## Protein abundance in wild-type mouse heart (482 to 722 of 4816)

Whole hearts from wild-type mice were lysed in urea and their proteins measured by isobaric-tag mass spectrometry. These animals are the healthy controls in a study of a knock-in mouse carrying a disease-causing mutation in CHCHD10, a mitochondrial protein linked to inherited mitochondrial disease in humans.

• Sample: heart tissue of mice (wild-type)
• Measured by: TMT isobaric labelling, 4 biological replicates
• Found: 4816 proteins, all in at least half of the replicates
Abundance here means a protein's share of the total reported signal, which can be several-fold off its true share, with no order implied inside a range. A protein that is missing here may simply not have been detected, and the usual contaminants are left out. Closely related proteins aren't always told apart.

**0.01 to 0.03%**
Abcb8 (Mitochondrial potassium channel ATP-binding subunit); Abhd11 (sn-1-specific diacylglycerol lipase ABHD11); Acad8 (Isobutyryl-CoA dehydrogenase, mitochondrial); Acot9/Acot10 (Acyl-coenzyme A thioesterase 9, mitochondrial); Actr1b (Beta-centractin); Actr3 (Actin-related protein 3); Acyp2 (Acylphosphatase-2); Afg1l (AFG1-like ATPase); Ahcyl1 (S-adenosylhomocysteine hydrolase-like protein 1); Ak2 (Adenylate kinase 2, mitochondrial); Ak3 (GTP:AMP phosphotransferase AK3, mitochondrial); Akr1b1 (Aldo-keto reductase family 1 member B1); Akr7a2 (Aflatoxin B1 aldehyde reductase member 2).
Aldh1a1 (Aldehyde dehydrogenase 1A1); Aldoc (Fructose-bisphosphate aldolase C); Anp32a (Acidic leucine-rich nuclear phosphoprotein 32 family member A); Anxa3 (Annexin A3); Anxa7 (Annexin A7); Apobec2 (C->U-editing enzyme APOBEC-2); Apoh (Beta-2-glycoprotein 1); Arf3/Arf1 (ADP-ribosylation factor 3); Art3 (Ecto-ADP-ribosyltransferase 3); Atp1a3 (Sodium/potassium-transporting ATPase subunit alpha-3); Atp5mj (ATP synthase F(0) complex subunit j, mitochondrial); Basp1 (Brain acid soluble protein 1); Blvrb (Flavin reductase (NADPH)).
Bphl (Serine hydrolase BPHL); C1qbp (Complement component 1 Q subcomponent-binding protein, mitochondrial); C4b (Complement C4-B); Cald1 (Caldesmon 1); Cand2 (Cullin-associated NEDD8-dissociated protein 2); Cap1 (Adenylyl cyclase-associated protein 1); Cav1 (Caveolin-1); Cct6a (T-complex protein 1 subunit zeta); Cfb (Complement factor B); Clip1 (CAP-Gly domain-containing linker protein 1); Clta (Clathrin light chain); Clu (Clusterin); Col15a1 (Collagen alpha-1(XV) chain).
Col6a1 (Collagen alpha-1(VI) chain); Coq10a (Coenzyme Q-binding protein COQ10 homolog B, mitochondrial); Coq5 (2-methoxy-6-polyprenyl-1,4-benzoquinol methylase, mitochondrial); Coq7 (NADPH-dependent 3-demethoxyubiquinone 3-hydroxylase, mitochondrial); Coro1c (Coronin-1C); Cp (Ceruloplasmin); Dag1 (Dystroglycan 1); Dctn2 (Dynactin subunit 2); Ddx1 (ATP-dependent RNA helicase DDX1); Ddx3x/D1Pas1 (ATP-dependent RNA helicase DDX3X); Ddx5 (Probable ATP-dependent RNA helicase DDX5); Dnaja2 (DnaJ homolog subfamily A member 2); Dnaja3 (DnaJ homolog subfamily A member 3, mitochondrial).
Dnaja4 (DnaJ homolog subfamily A member 4); Dpysl3 (Dihydropyrimidinase-related protein 3); Dsp (Desmoplakin); Dstn (Destrin); Dysf (Dysferlin); Eef1a1 (Elongation factor 1-alpha 1); Eif2s1 (Eukaryotic translation initiation factor 2 subunit 1); Eif3j1/Eif3j2 (Eukaryotic translation initiation factor 3 subunit J-A); Eif4a1 (Eukaryotic initiation factor 4A-I); Eif4b (Eukaryotic translation initiation factor 4B); Eif4g1 (Eukaryotic translation initiation factor 4 gamma 1); Eif4h (Eukaryotic translation initiation factor 4H); Elob (Elongin-B).
Eml2 (Echinoderm microtubule-associated protein-like 2); Eno2 (Gamma-enolase); Epb41 (Protein 4.1); Ephx1 (Epoxide hydrolase 1); Fam136a (Protein FAM136A); Fech (Ferrochelatase, mitochondrial); Fis1 (Mitochondrial fission 1 protein); Fkbp4 (Peptidyl-prolyl cis-trans isomerase FKBP4); Flna (Filamin-A); Flot1 (Flotillin-1); Gars1 (Glycine--tRNA ligase); Gdi1 (Rab GDP dissociation inhibitor alpha); Gfap (Glial fibrillary acidic protein).
Gk (Glycerol kinase); Gnao1 (Guanine nucleotide-binding protein G(o) subunit alpha); Gnb1 (Guanine nucleotide-binding protein G(I)/G(S)/G(T) subunit beta-1); Gpd1 (Glycerol-3-phosphate dehydrogenase [NAD(+)], cytoplasmic); Gpx4 (Phospholipid hydroperoxide glutathione peroxidase GPX4); Grpel1 (GrpE protein homolog 1, mitochondrial); Gstm2 (Glutathione S-transferase Mu 2); Gyg1 (Glycogenin-1); Gys1 (Glycogen [starch] synthase, muscle); H1-0 (Histone H1.0); Hist2h2aa1/H2ac20 (Histone H2A type 2-A); Hmgn2 (Non-histone chromosomal protein HMG-17); Hnrnpab (Heterogeneous nuclear ribonucleoprotein A/B).
Hnrnpc (Heterogeneous nuclear ribonucleoproteins C1/C2); Hnrnpl (Heterogeneous nuclear ribonucleoprotein L); Hrg (Histidine-rich glycoprotein); Hsd17b8 ((3R)-3-hydroxyacyl-CoA dehydrogenase); Hspa4l (Heat shock 70 kDa protein 4L); Hspb8 (Heat shock protein beta-8); Iars1 (Isoleucine--tRNA ligase, cytoplasmic); Ighm (Immunoglobulin heavy constant mu); Ilk (Scaffold protein ILK); Ipo5 (Importin-5); Itgb1 (Integrin beta-1); Itih1 (Inter-alpha-trypsin inhibitor heavy chain H1); Jph2 (Junctophilin-2).
Jup (Junction plakoglobin); Kars1 (Lysine--tRNA ligase); Kgd4 (Alpha-ketoglutarate dehydrogenase component 4); Kif5b (Kinesin-1 heavy chain); Kng1 (Kininogen-1); Ktn1 (Kinectin); Lama5 (Laminin subunit alpha-5); Lcp1 (Plastin-2); Ldha (L-lactate dehydrogenase A chain); Lmo7 (LIM domain only 7); Lmod2 (Leiomodin-2); Lpl (Lipoprotein lipase); Macrod1 (ADP-ribose glycohydrolase MACROD1).
Map4 (Microtubule-associated protein 4); Micos13 (MICOS complex subunit MIC13); Mrps22 (Small ribosomal subunit protein mS22); Mtch2 (Mitochondrial carrier homolog 2); Mtfp1 (Mitochondrial fission process protein 1); Mthfd1 (C-1-tetrahydrofolate synthase, cytoplasmic); Mtnd1 (NADH-ubiquinone oxidoreductase chain 1); Mtnd4 (NADH-ubiquinone oxidoreductase chain 4); Myl12a (Myosin, light chain 12A, regulatory, non-sarcomeric); Myo1c (Unconventional myosin-Ic); Nap1l4 (Nucleosome assembly protein 1-like 4); Ncam1 (Neural cell adhesion molecule 1); Ndufa3 (NADH dehydrogenase [ubiquinone] 1 alpha subcomplex subunit 3).
Ndufb1 (NADH dehydrogenase [ubiquinone] 1 beta subcomplex subunit 1); Ndufb7 (NADH dehydrogenase [ubiquinone] 1 beta subcomplex subunit 7); Nefh (Neurofilament heavy polypeptide); Nono (Non-POU domain-containing octamer-binding protein); Npepps (Puromycin-sensitive aminopeptidase); Nsfl1c (NSFL1 cofactor p47); Nudc (Nuclear migration protein nudC); Oat (Ornithine aminotransferase, mitochondrial); Oxnad1 (Oxidoreductase NAD-binding domain-containing protein 1); Pa2g4 (Proliferation-associated protein 2G4); Pafah1b1 (Platelet-activating factor acetylhydrolase IB subunit beta); Pcbp1 (Poly(rC)-binding protein 1); Pdcd6ip (Programmed cell death 6-interacting protein).
Pdia4 (Protein disulfide-isomerase A4); Pdk1 ([Pyruvate dehydrogenase (acetyl-transferring)] kinase isozyme 1, mitochondrial); Pdpr (Pyruvate dehydrogenase phosphatase regulatory subunit, mitochondrial); Pebp1 (Phosphatidylethanolamine-binding protein 1); Pfkp (ATP-dependent 6-phosphofructokinase, platelet type); Pfn1 (Profilin-1); Pmpca (Mitochondrial-processing peptidase subunit alpha); Pnpt1 (Polyribonucleotide nucleotidyltransferase 1, mitochondrial); Ppib (Peptidyl-prolyl cis-trans isomerase B); Ppl (Periplakin); Ppp1cb (Serine/threonine-protein phosphatase PP1-beta catalytic subunit); Ppp2ca (Serine/threonine-protein phosphatase 2A catalytic subunit alpha isoform); Ppp3ca (Protein phosphatase 3 catalytic subunit alpha).
Prkar1a (cAMP-dependent protein kinase type I-alpha regulatory subunit); Prkar2a (cAMP-dependent protein kinase type II-alpha regulatory subunit); Psap (Prosaposin); Psma3 (Proteasome subunit alpha type-3); Psma6 (Proteasome subunit alpha type-6); Psma7 (Proteasome subunit alpha type-7); Psmc1 (26S proteasome regulatory subunit 4); Psmc2 (26S proteasome regulatory subunit 7); Psmc4 (26S proteasome regulatory subunit 6B); Psmc6 (26S proteasome regulatory subunit 10B); Psmd11 (26S proteasome non-ATPase regulatory subunit 11); Psmd3 (26S proteasome non-ATPase regulatory subunit 3); Psmd6 (26S proteasome non-ATPase regulatory subunit 6).
Psme1 (Proteasome activator complex subunit 1); Ptges2 (Prostaglandin E synthase 2); Pura (Transcriptional activator protein Pur-alpha); Qdpr (Dihydropteridine reductase); Rab11b/Rab11a (Ras-related protein Rab-11B); Rab6a (Ras-related protein Rab-6A); Rab7a (Ras-related protein Rab-7a); Rac1/Rac2/Rac3 (Ras-related C3 botulinum toxin substrate 1); Ran (GTP-binding nuclear protein Ran); Rap1a (Ras-related protein Rap-1A); Reep5 (Receptor expression-enhancing protein 5); Rmdn1 (Regulator of microtubule dynamics protein 1); Rnh1 (Ribonuclease inhibitor).
Rpl10/Rpl10l (Large ribosomal subunit protein uL16); Rpl10a (Large ribosomal subunit protein uL1); Rpl11 (Large ribosomal subunit protein uL5); Rpl13a (Large ribosomal subunit protein uL13); Rpl15 (Large ribosomal subunit protein eL15); Rpl24 (Large ribosomal subunit protein eL24); Rpl3 (Large ribosomal subunit protein uL3); Rpl3l (Large ribosomal subunit protein uL3-like); Rpl5 (Large ribosomal subunit protein uL18); Rpl7 (Large ribosomal subunit protein uL30); Rpl7a (Large ribosomal subunit protein eL8); Rpl8 (Large ribosomal subunit protein uL2); Rplp0 (Large ribosomal subunit protein uL10).
Rplp2 (Large ribosomal subunit protein P2); Rps11 (Small ribosomal subunit protein uS17); Rps13 (Small ribosomal subunit protein uS15); Rps15a (Small ribosomal subunit protein uS8); Rps18 (Small ribosomal subunit protein uS13); Rps19 (Small ribosomal subunit protein eS19); Rps2 (Small ribosomal subunit protein uS5); Rps21 (Small ribosomal subunit protein eS21); Rps27a/Ubc/Ubb (Ubiquitin-ribosomal protein eS31 fusion protein); Rps3 (Small ribosomal subunit protein uS3); Rtn4ip1 (NAD(P)H oxidoreductase RTN4IP1, mitochondrial); Selenbp1/Selenbp2 (Methanethiol oxidase); Septin7 (Septin-7).
Serpina3k (Serine protease inhibitor A3K); Sfpq (Splicing factor, proline- and glutamine-rich); Sh3bgr (SH3 domain-binding glutamic acid-rich protein); Sh3gl2 (Endophilin-A1); Snca (Alpha-synuclein); Snd1 (Staphylococcal nuclease domain-containing protein 1); Snta1 (Alpha-1-syntrophin); Speg (Striated muscle-specific serine/threonine-protein kinase); Spg7 (Mitochondrial inner membrane m-AAA protease component paraplegin); St13 (Hsc70-interacting protein); Stmn1 (Stathmin); Tagln (Transgelin); Tagln2 (Transgelin-2).
Thbs1 (Thrombospondin-1); Timm8b (Mitochondrial import inner membrane translocase subunit Tim8 B); Timm9 (Mitochondrial import inner membrane translocase subunit Tim9); Tkt (Transketolase); Tln2 (Talin-2); Tnxb (Tenascin X); Tomm70 (Mitochondrial import receptor subunit TOM70); Tpp2 (Tripeptidyl-peptidase 2); Tubb2a (Tubulin beta-2A chain); Txlnb (Beta-taxilin); Txn (Thioredoxin); Txnrd1 (Thioredoxin reductase 1, cytoplasmic); Txnrd2 (Thioredoxin reductase 2, mitochondrial).
Ube2n (Ubiquitin-conjugating enzyme E2 N); Uchl1 (Ubiquitin carboxyl-terminal hydrolase isozyme L1); Uggt1 (UDP-glucose:glycoprotein glucosyltransferase 1); Vapb (Vesicle-associated membrane protein-associated protein B); Vps35 (Vacuolar protein sorting-associated protein 35); Xirp1 (Xin actin-binding repeat-containing protein 1); Ywhah (14-3-3 protein eta).